Title: Saccharomyces cerevisiae NSA1 Ribosome biogenesis protein NSA1

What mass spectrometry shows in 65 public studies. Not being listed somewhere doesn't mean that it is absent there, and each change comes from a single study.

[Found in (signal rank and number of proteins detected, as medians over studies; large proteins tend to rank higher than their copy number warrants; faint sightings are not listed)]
  cultured cells  rank 1500 of 3500 (58 studies, middle half 1200 to 1900)

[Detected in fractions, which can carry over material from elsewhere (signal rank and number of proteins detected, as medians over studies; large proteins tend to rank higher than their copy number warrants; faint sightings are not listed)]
  cultured cells, 78,000 g pellet  rank 340 of 2800 (1 study)
  cultured cells, crude membranes  rank 390 of 3500 (1 study)
  cultured cells, ER membranes, Rtn1 immunoisolation  rank 320 of 1600 (1 study)
  cultured cells, ribosomes  rank 390 of 1900 (1 study)
  cultured cells, nucleus  rank 560 of 3400 (1 study)
  cultured cells, 24,000 g pellet  rank 770 of 3400 (1 study)
  cultured cells, insoluble fraction  rank 750 of 3000 (2 studies, 670 to 830)
  cultured cells, chromatin  rank 1100 of 4000 (1 study)

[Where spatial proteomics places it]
  nucleus  yeast cells

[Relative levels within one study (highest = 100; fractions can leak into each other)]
  fractions of cultured cells: ER membranes, Rtn1 immunoisolation 100, crude membranes 48, whole 21, carbonate-washed membranes 8
  fractions of cultured cells: 78,000 g pellet 100, 24,000 g pellet 45, 1,000 g pellet 36, 6,000 g pellet 32, down to cytosol 30

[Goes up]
  Saccharomyces cerevisiae cells | 2 h recovery vs YPE growth, wild type | 1.6x (n=3)

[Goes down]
  wild-type Saccharomyces cerevisiae cells grown in SCD medium | tunicamycin (4 h) vs untreated | 1.9x (n=4)
  wild-type Saccharomyces cerevisiae cells grown in SCD medium | tunicamycin (4 h) vs untreated, in rpn4 deletion cells | 1.7x (n=4)
  Saccharomyces cerevisiae cells | 42 °C for 60 min vs 25 °C, Hsf1-depleted Msn2/4-deleted cells | 3.5x (n=3)
  Saccharomyces cerevisiae cells | 37 °C for 60 min vs 25 °C, Hsf1-depleted Msn2/4-deleted cells | 2.5x (n=3)
  Saccharomyces cerevisiae cells | Hsf1 depletion with Msn2/Msn4 deletion vs wild type, at 37 °C for 60 min | 1.8x (n=3)
  Saccharomyces cerevisiae anchor-away strain cells | 42 °C for 30 min vs 25 °C, control strain | 1.5x (n=3)
  Saccharomyces cerevisiae anchor-away strain cells | 42 °C for 30 min vs 25 °C, Hsf1-depleted Msn2/4-deleted cells | 1.8x (n=3)
  whole-cell homogenate of Saccharomyces cerevisiae (strain SSY122) cells grown in SCD medium | 2 ug/ml tunicamycin (3 h) vs untreated | 1.5x (n=3)

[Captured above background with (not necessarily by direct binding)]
  affinity purifications of Sgo1-6His-3Flag from Saccharomyces cerevisiae cells arrested in benomyl vs affinity purifications from Saccharomyces cerevisiae cells arrested in benomyl | Sgo1-6His-3Flag pull-down vs untagged control | 5.3x (n=3)
  anti-Myc pull-downs from Saccharomyces cerevisiae cells | Myc-tagged wild-type Stm1 pull-down vs control pull-down | quantified only in Stm1 WT (n=3)

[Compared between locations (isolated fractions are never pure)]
  high-speed sedimentation fractions of cross-linked lysate of Saccharomyces cerevisiae cells expressing Myc-tagged Tpk3 | pellet vs supernatant fraction, unstressed | 3.2x higher (n=3)
  Saccharomyces cerevisiae cells expressing Elo3 bait grown in SCD complete medium | Elo3-isolated ER membranes vs whole cell lysate | 3.8x lower (n=3)
  Saccharomyces cerevisiae cells expressing Rtn1 bait grown in SCD complete medium | Rtn1-isolated ER membranes vs whole cell lysate | 2x lower (n=3)